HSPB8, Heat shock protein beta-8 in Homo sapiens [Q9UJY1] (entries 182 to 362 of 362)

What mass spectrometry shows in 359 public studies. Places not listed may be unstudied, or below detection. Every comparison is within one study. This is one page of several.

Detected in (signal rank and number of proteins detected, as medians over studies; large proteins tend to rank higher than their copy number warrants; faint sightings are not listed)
fibroblasts — rank 3800 of 6800 (3 studies, 1000 to 4400)
high-grade glioma — rank 3200 of 4600 (1 study)
HFFF-TERT fibroblasts — rank 3900 of 6900 (2 studies, 3200 to 4600)
pancreatic stroma — rank 3500 of 5300 (1 study)
HFFF2 cells — rank 3900 of 6700 (1 study)
cortical organoids — rank 3400 of 4900 (1 study)
retinal pigment epithelium — rank 4100 of 7100 (1 study)
induced pluripotent stem cells — rank 4300 of 7900 (3 studies, 4000 to 6400)
cervical squamous cell carcinoma cells — rank 3900 of 6300 (1 study)
mesenchymal stem cells — rank 3900 of 6300 (1 study)
A549 cells (Homo sapiens with Influenza A virus) — rank 4600 of 8800 (2 studies, 3500 to 5700)
HFFF-TERT fibroblasts (Homo sapiens with Vaccinia virus) — rank 4100 of 6900 (2 studies, 3500 to 4700)
pleura — rank 3700 of 5500 (1 study)
foreskin fibroblasts — rank 4200 of 7200 (1 study)
SNU-423 cells — rank 4100 of 6600 (1 study)
bone marrow mesenchymal stromal cells — rank 3900 of 5800 (1 study)
lentoid bodies — rank 4800 of 8700 (1 study)
BT-474 cells — rank 4600 of 8000 (2 studies, 3300 to 6000)
kidney cortex — rank 4100 of 6200 (1 study)
colorectal tumor — rank 5200 of 10000 (1 study)
tumor — rank 4100 of 6200 (1 study)
TT cells — rank 4900 of 8100 (1 study)
1BR3-hTERT cells — rank 4700 of 7400 (1 study)
BLM cells — rank 4800 of 7700 (1 study)
HT-1080 cells — rank 5200 of 8900 (1 study)
LPS141 cells — rank 5000 of 8200 (1 study)
Hep3B2.1-7 cells — rank 4600 of 6600 (1 study)
transplanted colon organoids — rank 4700 of 6700 (1 study)
NCI-H1568 cells — rank 4900 of 7200 (1 study)
embryonic stem cells — rank 5300 of 8100 (2 studies, 4300 to 6200)
LNCaP cells — rank 5600 of 8800 (1 study)
Caco-2 cells (Homo sapiens with Severe acute respiratory syndrome coronavirus 2) — rank 5100 of 7400 (1 study)
embryoid bodies — rank 6200 of 9000 (1 study)
Merkel cell carcinoma xenograft tumor (Homo sapiens with Mus musculus) — rank 7100 of 11000 (1 study)

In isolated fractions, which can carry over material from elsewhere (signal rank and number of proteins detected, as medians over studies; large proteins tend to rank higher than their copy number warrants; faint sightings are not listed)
hippocampus, lysis buffer extract — rank 250 of 4300 (1 study)
hippocampus, RIPA buffer extract — rank 330 of 4200 (1 study)
spinal cord, synaptoneurosomes — rank 1000 of 5500 (1 study)
fibroblasts, cytosol (Homo sapiens with Murine respirovirus) — rank 1100 of 5900 (1 study)
fibroblasts, cytosol — rank 1300 of 6100 (1 study)
retina, lysis buffer extract — rank 1100 of 4400 (1 study)
engineered vascular tissue, ECM-enriched extract (guanidine) — rank 2200 of 7800 (1 study)

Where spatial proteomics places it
nucleus — MRC-5 cells, fibroblasts
cytosol — U2OS cells, SGBS adipocytes, iPSC-CMs

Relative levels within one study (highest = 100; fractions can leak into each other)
pleura cancer cell lines 100, central nervous system cancer cell lines 62, kidney cancer cell lines 52, biliary tract cancer cell lines 29, down to haematopoietic and lymphoid cancer cell lines 4
LCC2 cells 100, HCC1954 cells 26, HCC70 cells 20, HCC1937 cells 18, down to HCC1187 cells 11
T47D cells 100, MCF7 cells 97, BT-20 cells 68, MDA-MB-157 cells 42, down to CAL-51 cells 27
HCC1937 cells 100, MDA-MB-231 cells 57, SUM185PE cells 21, MDA-MB-468 cells 20, down to HCC2157 cells 15
hepatic stellate cells 100, liver sinusoidal endothelial cells 9
embryoid bodies 100, foreskin fibroblasts 55, embryonic stem cells 41
SK-MEL-1 cells 100, G-361 cells 63, SK-MEL-3 cells 56, SH-4 cells 32, down to RPMI-7951 cells 2
CAL-33 cells 100, SK-N-AS cells 8, HEK293T cells 6
adipocytes 100, white adipose tissue 93, stromal vascular fraction 38
Huh7 cells 100, HLF cells 78, HuH-6 cells 69, Hep3B cells 56, down to PLC/PRF/5 cells 22
NCI-H1975 cells 100, SK-MEL-147 cells 77, MCF7 cells 41, LPS141 cells 32, down to A431 cells 19
MCF7 cells 100, U2OS cells 93, GAMG cells 63, HepG2 cells 25, down to HEK293 cells 3
Huh7 cells 100, HLF cells 78, Huh-6 cells 69, Hep3B cells 56, down to PH5CH-LTm cells 13

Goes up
gefitinib (24 h) vs untreated, both with control siRNA [human A431 epidermoid carcinoma cells]: 1.4× (n=3)
gefitinib (48 h) vs untreated, both with control siRNA [human A431 epidermoid carcinoma cells]: 1.5× (n=3)
gefitinib (24 h) vs untreated, both with BCL6 siRNA [human A431 epidermoid carcinoma cells]: 1.5× (n=3)
gefitinib (48 h) vs untreated, both with BCL6 siRNA [human A431 epidermoid carcinoma cells]: 1.9× (n=3)
PR8 wild-type influenza A virus infection vs mock [human A549 cells]: 1.6× (n=6)
NS1 G184R vs NS1 G184 virus (S103/I106 background) [human A549 cells]: 2.9× (n=6)
NS1 G184R vs NS1 G184 virus (F103/M106 background) [human A549 cells]: 3.9× (n=6)
NS1 G184R vs NS1 G184 virus (dsRNA-binding mutant, F103/M106 background) [human A549 cells]: 2.9× (n=6)
bleomycin (60 ug/mL, 72 h) vs DMSO control [human A549 lung adenocarcinoma cells]: 2.6× (n=5)
dexamethasone (1 µM, 48 h) vs untreated [human A549 lung adenocarcinoma cells]: 1.7× (n=4)
osteogenic induction for 14 days vs growth medium (day 0), control shRNA cells [human ASC/TERT1 adipose-derived mesenchymal stem cells carrying a control shRNA vector]: quantified only in shCtrl day 14 (n=3)
DZNep vs vehicle, mock-infected [primary normal human bronchial epithelial cells (NHBE) grown in culture]: 1.7× (n=6)
covalent PIN1 inhibitor CL41 vs DMSO [cultured human cells]: 2× (n=2)
covalent PIN1 inhibitor CL71 vs DMSO [cultured human cells]: 2× (n=2)
covalent PIN1 inhibitor CL74 vs DMSO [cultured human cells]: 1.7× (n=2)
FBL knockdown vs scrambled control, 96 h [cultured human cells]: 1.4× (n=3)
embryoid bodies vs iPSCs [embryoid bodies differentiated from human hi12 iPSCs vs human hi12 induced pluripotent stem cells]: 1.3× (n=3)
embryoid body differentiation vs undifferentiated stem cells [embryoid bodies differentiated from human HS980 embryonic stem cells vs human HS980 embryonic stem cells]: 2.4× (n=3)
toxic epidermal necrolysis vs healthy skin [pan-cytokeratin-positive keratinocytes laser-microdissected from FFPE skin biopsies of people]: 3.9× (n=5)
gefitinib-resistant HCC827/GR vs parental HCC827 [human HCC827 lung adenocarcinoma cells]: 2.9× (n=3)
BRG1 knockout after 8 months vs early time point [human HCT116 colorectal cancer cells]: 1.6× (n=2)
auxin-induced UPF1 depletion (12 h) vs DMSO [human HCT116 cells with auxin-inducible degron-tagged UPF1]: 1.6× (n=3)
auxin-induced UPF1 depletion (15 h) vs DMSO [human HCT116 cells with auxin-inducible degron-tagged UPF1]: 1.7× (n=5)
auxin-induced UPF1 depletion (18 h) vs DMSO [human HCT116 cells with auxin-inducible degron-tagged UPF1]: 1.9× (n=5)
auxin-induced UPF1 depletion (24 h) vs DMSO [human HCT116 cells with auxin-inducible degron-tagged UPF1]: 3.8× (n=4)
ATP5F1B knockout vs wild type [human HEK293 cells]: 1.6× (n=3)
SDHA knockout vs control [human HEK293 cells]: quantified only in SDHA KO (n=3)
hypoxia (1% O2, 1 week) vs normoxia (21% O2) [human HEK293 wild-type cells]: 2.6× (n=3)
chronic heat stress 39 °C for 4 days vs 37 °C, Hsp90α knockout [human HEK293T cells]: 2.1× (n=3)
chronic heat stress 39 °C for 4 days vs 37 °C, Hsp90β knockout [human HEK293T cells]: 8.1× (n=3)
MG132 vs DMSO in complete medium [human HEK293T cells]: 1.6× (n=4)
MG132 vs DMSO in cysteine-free medium [human HEK293T cells]: 2.3× (n=4)
testosterone, follistatin and myokine cocktail combined vs untreated [human embryonic stem cell-derived skeletal muscle myotubes (GENEA016 line) differentiated in culture]: 2× (n=3)
follistatin vs untreated [human embryonic stem cell-derived skeletal muscle myotubes (GENEA016 line) differentiated in culture]: 2× (n=3)
HCMV infection (72 h) vs mock, in wild-type cells [human HFF-1 foreskin fibroblasts]: 1.6× (n=4)
elesclomol with CuCl2 vs vehicle (DMSO) [human HT-1080 fibrosarcoma cells]: 3.1× (n=3)
RSL3 vs vehicle (DMSO) [human HT-1080 fibrosarcoma cells]: 1.6× (n=3)
interferon gamma vs untreated [cultured human umbilical vein endothelial cells]: 3.1× (n=3)
Inflachromene (5 days) vs untreated [proliferative early-passage human IMR90 lung fibroblasts]: 3.4× (n=3)
DMAG-17 (3 days) vs untreated [proliferative early-passage human IMR90 lung fibroblasts]: 2.5× (n=3)
hydrogen peroxide (2 h, lysed 24 h later) vs untreated [proliferative early-passage human IMR90 lung fibroblasts]: 1.5× (n=3)
replicative senescence vs proliferative cells [human IMR90 lung fibroblasts]: 1.5× (n=4)
induced hepatocytes vs iPSCs, both control [induced hepatocytes differentiated from human iPSCs in culture vs human induced pluripotent stem cells]: quantified only in iHep control (n=5)
day 60 vs day 5 of maturation, wild type [human iPSC-derived cardiomyocytes]: quantified only in WT day 60 flat (n=3)
day 60 vs day 5 of maturation, cTnC D65A mutant [human iPSC-derived cardiomyocytes]: quantified only in D65A day 60 flat (n=3)
day 17 of differentiation vs day 0 [human induced pluripotent stem cells differentiated into keratinocytes in culture]: 3.5× (n=5)
differentiation day 2 (48 h) vs proliferating myoblasts (day -1) [immortalized human KM155C25 skeletal muscle satellite cells]: 1.6× (n=3)
differentiation day 3 (72 h) vs proliferating myoblasts (day -1) [immortalized human KM155C25 skeletal muscle satellite cells]: 2.6× (n=3)
differentiation day 4 (96 h) vs proliferating myoblasts (day -1) [immortalized human KM155C25 skeletal muscle satellite cells]: 3.2× (n=3)
compound T (48 h) vs DMSO [human LNCaP cells]: 1.6× (n=3)
FGF2 (24 h) vs control [human MCF-7 breast cancer cells]: 1.6× (n=3)
palbociclib (7 days) vs DMSO, in serum-containing medium [human MDA-MB-231 breast cancer cells]: 2.5× (n=2)
palbociclib (7 days) vs DMSO, serum-free medium for the last 24 h [human MDA-MB-231 breast cancer cells]: 1.8× (n=3)
IGF1 supplementation vs none, day 5 of differentiation [primary human myotubes differentiated in culture from skeletal muscle myoblasts in serum-free medium]: 1.6× (n=4)
IGF1 supplementation vs none, day 8 of differentiation [primary human myotubes differentiated in culture from skeletal muscle myoblasts in serum-free medium]: 1.6× (n=4)
RMC-7977 (168 h) vs DMSO [human PANC-1 pancreatic cancer cells]: 1.9× (n=3)
5 uM brequinar (24 h) vs DMSO [human PaTu-8988T pancreatic cancer cells]: 1.4× (n=3)
day 3 vs day 0 of neuronal induction, 2D culture [human ReNcell neural stem cells differentiated into neurons]: 1.6× (n=2)
day 8 vs day 0 of neuronal induction, 2D culture [human ReNcell neural stem cells differentiated into neurons]: 3.1× (n=2)
day 18 vs day 0 of neuronal induction, 2D culture [human ReNcell neural stem cells differentiated into neurons]: 3.6× (n=2)
day 8 vs day 0 of neuronal induction, 3D culture [human ReNcell neural stem cells differentiated into neurons]: 2.3× (n=2)
day 18 vs day 0 of neuronal induction, 3D culture [human ReNcell neural stem cells differentiated into neurons]: 2.2× (n=2)
palbociclib alone (enlarged) vs palbociclib plus Torin1 for 6 days [human RPE1 cells arrested in G1 with palbociclib]: 3.2× (n=3)
enlarged cells vs contact-inhibited cells, both in palbociclib for 6 days [human RPE1 cells arrested in G1 with palbociclib]: 1.7× (n=3)
10 µM TBBPS vs DMSO (8 days) [in vitro differentiated human SGBS adipocytes]: 2.4× (n=4)
10 µM TCBPS vs DMSO (8 days) [in vitro differentiated human SGBS adipocytes]: 2.3× (n=4)
500 nM decitabine vs untreated [human SKOV3-IP1 ovarian cancer cells]: 2.8× (n=3)
late-onset Alzheimer's disease vs age-matched cognitively unimpaired older controls [post-mortem middle temporal lobe grey matter from human donors]: 1.6× (n=31)
Nutlin-3a (24 h) vs DMSO, in RFX7 knock-out cells [human U2OS osteosarcoma cells]: 1.6× (n=10)
EL133 vs DMSO [human U2OS cells]: 1.9× (n=4)

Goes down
22Rv1 prostate cancer cells vs benign RWPE-1 cells, both in MEM [human 22Rv1 prostate cancer cells vs human RWPE-1 benign prostate epithelial cells]: 3.8× (n=3)
RS-35d (20 µM, 24 h) vs DMSO vehicle [human BxPC-3 pancreatic ductal adenocarcinoma cells]: quantified only in Control (n=3)
CHIP knockout vs wild type, both treated with 17-AAG [human cultured cell line]: 1.5× (n=3)
day 4 vs day 0 of neuronal differentiation [H9 human embryonic stem cells differentiating into induced neurons by NGN2 induction]: 2× (n=2)
day 6 vs day 0 of neuronal differentiation [H9 human embryonic stem cells differentiating into induced neurons by NGN2 induction]: 3.4× (n=2)
day 8 vs day 0 of neuronal differentiation [H9 human embryonic stem cells differentiating into induced neurons by NGN2 induction]: 3.5× (n=2)
day 10 vs day 0 of neuronal differentiation [H9 human embryonic stem cells differentiating into induced neurons by NGN2 induction]: 3.9× (n=2)
day 12 vs day 0 of neuronal differentiation [H9 human embryonic stem cells differentiating into induced neurons by NGN2 induction]: 4.6× (n=2)
iPSC 201B7 vs parental dermal fibroblasts [human induced pluripotent stem cells 201B7 vs human dermal fibroblasts HDF1388 in culture]: 2.5× (n=3)
aneurysm tissue without thrombus vs control aorta [infrarenal abdominal aorta tissue from human adults]: 5.7× (n=5)
day 9 of differentiation vs day 0 iPSCs [human Ff-I01 iPSCs differentiated into hepatocyte-like cells in 2D culture]: 3.3× (n=3)
day 11 of differentiation vs day 0 iPSCs [human Ff-I01 iPSCs differentiated into hepatocyte-like cells in 2D culture]: 5× (n=3)
day 13 of differentiation vs day 0 iPSCs [human Ff-I01 iPSCs differentiated into hepatocyte-like cells in 2D culture]: 4.1× (n=3)
chronic BRAF-inhibitor resistant vs parental, both DMSO-treated [human K029A melanoma cells]: 2.5× (n=3)
MALAT1 knockdown vs negative control [human LM3 hepatocellular carcinoma cells]: 1.6× (n=3)
LNCaP prostate cancer cells vs benign RWPE-1 cells, both in MEM [human LNCaP prostate cancer cells vs human RWPE-1 benign prostate epithelial cells]: quantified only in RWPE-1 MEM (n=3)
co-culture with neural progenitor cells vs spheroids alone [human MCF-7 breast cancer cells FACS-sorted from 3D spheroids]: 2.8× (n=4)
STARD7 shRNA knockdown vs control shRNA [human MCF7 breast cancer cells]: 2.6× (n=3)
long-term estrogen-deprived (LTED) vs parental, both serum-starved and unstimulated [human MCF7 breast cancer cells]: 17× (n=3)
tamoxifen-resistant (TAMR) vs parental, both serum-starved and unstimulated [human MCF7 breast cancer cells]: 9.3× (n=3)
long-term estrogen-deprived (LTED) cells in their own estrogen-free medium vs parental cells in normal medium [human MCF7 breast cancer cells]: 5.7× (n=3)
tamoxifen-resistant (TAMR) cells with 4-hydroxytamoxifen vs parental cells in normal medium [human MCF7 breast cancer cells]: 6.4× (n=3)
long-term estrogen deprivation vs parental regular medium [human MCF7 breast cancer cells]: 12× (n=3)
IFN-γ (48 h) vs no IFN-γ, both with negative control siRNA [human NCI-H1944 lung adenocarcinoma cells]: 1.6× (n=3)
IFN-γ (48 h) vs no IFN-γ, both with PTP4A1 siRNA [human NCI-H1944 lung adenocarcinoma cells]: 1.5× (n=3)
PC3 prostate cancer cells vs benign RWPE-1 cells, both in MEM [human PC3 prostate cancer cells vs human RWPE-1 benign prostate epithelial cells]: quantified only in RWPE-1 MEM (n=3)
KSFM vs MEM culture medium in RWPE-1 cells [human RWPE-1 benign prostate epithelial cells]: 1.9× (n=3)
10 µM ALGERNON (72 h) vs untreated [human U251 glioblastoma cells]: 1.9× (n=3)
temozolomide for 6 days vs untreated [human U251 glioblastoma cells under continuous temozolomide treatment]: 1.6× (n=5)

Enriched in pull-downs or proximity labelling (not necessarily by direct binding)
p62 pull-down vs IgG control, untreated cells [anti-p62 immunoprecipitates from human A549 cells vs IgG control immunoprecipitates from human A549 cells]: 7.6× (n=4)
PLK1-3HA pull-down vs control pull-down [anti-HA pull-downs from human cultured cells arrested in mitosis with nocodazole and treated with BI-2536]: quantified only in PLK1-3HA (n=6)
wild-type iRhom2-3xHA pull-down vs GFP control [anti-HA immunoprecipitates from human HEK293 cells stably expressing GFP or HA-tagged mouse iRhom2]: quantified only in wild-type iRhom2 (n=3)
EPOP C-terminal mutant pull-down vs GFP alone [anti-FLAG pull-downs from human HEK293 cells stably expressing FLAG-HA-EPOP vs anti-FLAG pull-downs from human HEK293 cells stably expressing FLAG-HA-GFP]: quantified only in EPOP Cterm mutant (n=4)
Flag-VHL pull-down vs control pull-down [anti-FLAG pull-downs from human RCC4 cells]: quantified only in Flag-VHL (n=3)
GFP-WDR34 full-length pull-down vs GFP alone [anti-GFP pull-downs from human hTERT-RPE1 WDR34-knockout cells stably expressing GFP-tagged proteins]: 2.7× (n=2)
YFP-PML pull-down vs wild-type control pull-down, both untreated [anti-GFP nanobody pull-downs from nuclear extracts of human U2OS cells]: quantified only in YFP-PML untreated (n=4)
G3BP1-APEX vs NES-APEX pull-down, both with DMSO and arsenate stress [streptavidin pull-downs of APEX-biotinylated proteins from tetracycline-induced human U2OS cells under sodium arsenate stress]: 2.1× (n=3)

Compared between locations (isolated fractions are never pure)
primary adipocytes vs stromal vascular fraction [Homo sapiens]: 2.6× higher (n=7)
blood outgrowth endothelial cells vs umbilical vein endothelial cells, both untreated [Homo sapiens]: 3.3× higher (n=3)
cancer-associated fibroblasts vs cancer cell lines [Homo sapiens]: 9.5× higher (n=3)
foreskin fibroblasts vs HS980 embryonic stem cells [Homo sapiens]: 1.3× higher (n=3)
immortalized HCMEC/D3 cells vs primary HBMVEC [Homo sapiens]: 1.8× lower (n=3)
hepatic stellate cells vs hepatocytes [Homo sapiens]: quantified only in Stellate cells (n=3)
HepG2 cells vs PH5CH hepatocytes [Homo sapiens]: quantified only in PH5CH (n=3)
hiPS cells vs HEK293 cells, both carrying inducible KRAB-dCas9 [Homo sapiens]: 4.8× higher (n=3)
fibroblast-like synoviocytes vs mesenchymal stromal cells [Homo sapiens]: 3.9× higher (n=5)
whole adipose tissue vs stromal vascular fraction [Homo sapiens]: 2.5× higher (n=7)

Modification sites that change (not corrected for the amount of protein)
S24 phosphorylation (Q9UJY1): advanced heart failure vs non-failing control [left ventricle myocardium of adult humans]: 2.2× lower (n=8)
S24 phosphorylation (Q9UJY1): USP7 inhibitor (4 h) vs untreated [human retinal pigment epithelial cells]: 1.4× higher (n=2)
S24 phosphorylation (Q9UJY1): okadaic acid vs untreated [human retinal pigment epithelial cells]: 3.8× higher (n=3)
S57 phosphorylation (Q9UJY1): 10% serum (10 min) vs untreated [human cardiac myocytes (HCM) in culture]: 26× lower (n=4)
S57 phosphorylation (Q9UJY1): 10% serum (10 min) vs untreated [human ML-1 cells]: 1.9× higher (n=4)
T87 phosphorylation (Q9UJY1): 10% serum (10 min) vs untreated [human cardiac myocytes (HCM) in culture]: 3.2× higher (n=4)
T87 phosphorylation (Q9UJY1): tamoxifen-resistant (TAMR) vs parental, both serum-starved and unstimulated [human MCF7 breast cancer cells]: 34× lower (n=3)
T87 phosphorylation (Q9UJY1): 10% serum (10 min) vs untreated [human ML-1 cells]: 2.4× higher (n=4)